== Ddx39b – Spliceosome RNA helicase Ddx39b, Rattus norvegicus [Q63413] ==

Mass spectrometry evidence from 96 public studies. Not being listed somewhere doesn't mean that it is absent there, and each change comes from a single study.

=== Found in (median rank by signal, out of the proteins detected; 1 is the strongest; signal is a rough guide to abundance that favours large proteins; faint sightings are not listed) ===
ovary | rank 97 of 2400 (1 study)
INS-1 cells | rank 190 of 5000 (1 study)
INS-1 832/13 cells | rank 150 of 3200 (1 study)
INS-1E cells | rank 230 of 6300 (2 studies, 180 to 290)
cultured neuronal cells | rank 230 of 6300 (1 study)
cortical neurons | rank 200 of 3300 (2 studies, 140 to 260)
cerebellum molecular layer | rank 260 of 5100 (1 study)
oligodendrocyte precursor cells | rank 220 of 3400 (1 study)
NR8383 cells | rank 230 of 3700 (2 studies, 210 to 250)
spleen | rank 210 of 2600 (1 study)
neurointermediate lobe of pituitary | rank 370 of 7400 (2 studies, 350 to 390)
thymus | rank 290 of 3800 (1 study)
PC12 cells | rank 280 of 3600 (3 studies, 200 to 530)
lung | rank 340 of 5100 (3 studies, 270 to 780)
RCS cells | rank 290 of 3400 (1 study)
C6 cells | rank 170 of 1100 (2 studies, 160 to 170)
astrocytes | rank 240 of 2200 (2 studies, 200 to 290)
heart primordium | rank 450 of 7200 (1 study)
submandibular gland | rank 380 of 4700 (1 study)
cerebellar white matter | rank 390 of 4900 (1 study)
cardiomyocyte-neuron co-culture | rank 310 of 2500 (1 study)
testis | rank 350 of 3000 (4 studies, 100 to 700)
primitive heart tube | rank 550 of 7100 (1 study)
NR8383 macrophages | rank 250 of 1300 (1 study)
retina | rank 160 of 520 (2 studies, 150 to 170)
right atrium | rank 550 of 5700 (1 study)
left atrium | rank 560 of 5600 (1 study)
bone marrow mesenchymal stromal cells | rank 650 of 7300 (1 study)
atrial cardiomyocytes | rank 510 of 4400 (1 study)
prostate | rank 480 of 3900 (1 study)
colon | rank 330 of 1800 (1 study)
glomerulus | rank 670 of 6200 (1 study)
right ventricle | rank 630 of 5300 (1 study)
hippocampus | rank 840 of 8000 (3 studies, 810 to 1300)
brain | rank 560 of 3200 (9 studies, middle half 530 to 1100)
heart ventricle | rank 450 of 2100 (1 study)
left ventricle | rank 750 of 5400 (1 study)
skeletal muscle | rank 540 of 2600 (2 studies)
kidney | rank 690 of 4000 (6 studies, 510 to 1200)
R28 cells | rank 750 of 4200 (1 study)
kidney tubules | rank 900 of 5900 (1 study)
cochlea | rank 550 of 2000 (1 study)
cardiac fibroblasts | rank 690 of 2800 (1 study)
heart | rank 850 of 4100 (10 studies, middle half 710 to 1100)
cardiomyocytes | rank 780 of 3500 (4 studies, 770 to 1200)
heart left ventricle | rank 780 of 3300 (3 studies, 740 to 920)
biotube graft | rank 560 of 1600 (1 study)
liver | rank 830 of 3300 (13 studies, middle half 660 to 970)
skin | rank 420 of 780 (1 study)
frontal cortex | rank 1200 of 5800 (2 studies, 1200 to 1300)
spinal cord | rank 1200 of 5500 (4 studies, 1100 to 3300)
muscle | rank 830 of 1400 (1 study)
trigeminal ganglion | rank 1700 of 4800 (1 study)
cerebral cortex | rank 1600 of 3900 (1 study)
spermatids | rank 1900 of 4200 (1 study)
lateral septum | rank 1800 of 3800 (1 study)
spermatocytes | rank 2100 of 4300 (1 study)
Sertoli cells | rank 2200 of 4400 (1 study)

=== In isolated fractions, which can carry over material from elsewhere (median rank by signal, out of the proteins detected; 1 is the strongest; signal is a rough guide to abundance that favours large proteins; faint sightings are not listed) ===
INS-1E cells, nucleus | rank 32 of 9300 (1 study)
forebrain, nucleus | rank 50 of 850 (1 study)
INS-1E cells, membranes | rank 250 of 9300 (1 study)
cultured neuronal cells, culture medium | rank 140 of 2900 (1 study)
cardiomyocytes, membranes and myofilaments | rank 140 of 1500 (1 study)
INS-1E cells, cytoplasm | rank 360 of 6800 (1 study)
PC12 cells, culture medium | rank 210 of 1600 (2 studies, 130 to 300)
cultured neurons, membranes | rank 350 of 2300 (1 study)
outer renal cortex, depleted of abundant proteins | rank 370 of 1500 (1 study)
juxtamedullary renal cortex, depleted of abundant proteins | rank 380 of 1500 (1 study)
L6 myoblasts, membranes | rank 870 of 6200 (1 study)
liver, microsomes | rank 1400 of 5400 (1 study)

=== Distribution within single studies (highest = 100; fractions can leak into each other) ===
testis 100, spleen 62, lung 52, kidney 35, down to heart 17
testis 100, lung 53, kidney 40, skeletal muscle 33
fractions of INS-1E cells: nucleus 100, whole 14, membranes 11, cytoplasm 9

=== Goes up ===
angiotumoroid (tumor cells plus microvascular fragments) vs tumor cell spheroid [angiotumoroids of primary rat breast tumor cells co-cultured with adipose-derived microvascular fragments in low-attachment culture vs spheroids of primary rat breast tumor cells grown in low-attachment culture]: 1.6x (n=4)
3D spheroid culture vs 2D monolayer culture [primary cells from DMBA-induced mammary tumours of female Wistar rats, expanded in culture]: 1.7x (n=5)

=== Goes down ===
amphetamine (4 mg/kg daily, 10 days) vs saline control [liver microsomal fraction of adult male Wistar rats]: 2.3x (n=3)
morphine (10 mg/kg daily, 10 days) vs saline control [liver microsomal fraction of adult male Wistar rats]: 1.7x (n=3)
VAMP7 knockout vs wild type [secreted proteins in the culture medium of rat PC12 cells]: 2.4x (n=3)

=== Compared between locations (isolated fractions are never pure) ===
C6 glioma cells vs astrocytes [Rattus norvegicus]: 1.8x higher (n=11)
defect callus with scaffold vs contralateral bone, diabetic rats, 21 days [femoral bone tissue of rats]: 1.3x lower (n=4)
cytoplasm vs total lysate [Rattus norvegicus INS-1E cells]: 2x lower (n=3)
membrane fraction vs total lysate [Rattus norvegicus INS-1E cells]: 1.6x lower (n=3)
nucleus vs total lysate [Rattus norvegicus INS-1E cells]: 6.6x higher (n=3)
testis vs liver, both fresh frozen [Rattus norvegicus]: 2.6x higher (n=4)
testis vs kidney [Rattus norvegicus]: 2.5x higher (n=4)
testis vs liver [Rattus norvegicus]: 2.2x higher (n=3)